== LOC100792095, Uncharacterized protein in Glycine max ==

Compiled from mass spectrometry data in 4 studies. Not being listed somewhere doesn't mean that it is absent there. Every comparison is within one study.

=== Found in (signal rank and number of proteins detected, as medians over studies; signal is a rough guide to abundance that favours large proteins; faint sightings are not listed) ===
seed — rank 650 of 3500 (1 study)
tempeh (microbial community with Glycine max) — rank 370 of 1100 (1 study)
alternative protein food — rank 830 of 4300 (1 study)
tofu — rank 600 of 1300 (1 study)
root — rank 3600 of 5500 (1 study)

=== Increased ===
roots including hypocotyl of 4-day-old soybean seedlings, cultivar Enrei; flooding (2 days) vs non-flooded, in wild type: quantified only in WT flooded (n=3)